Title: Late endosomal/lysosomal adaptor and MAPK and MTOR activator 5 (Lamtor5), Drosophila melanogaster

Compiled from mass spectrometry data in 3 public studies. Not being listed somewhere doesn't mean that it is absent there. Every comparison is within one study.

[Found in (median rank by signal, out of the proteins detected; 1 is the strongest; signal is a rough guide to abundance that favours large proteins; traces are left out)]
- prepupa | no. 2400 of 6900 (1 study)
- testis | no. 3600 of 5700 (1 study)

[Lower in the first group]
- whole third instar Drosophila melanogaster larvae; heterozygous atg2 mutation vs mtDNA mutator alone: 1.6× (n=4)
- whole third instar Drosophila melanogaster larvae; heterozygous dilp1 mutation vs mtDNA mutator alone: 1.5× (n=4)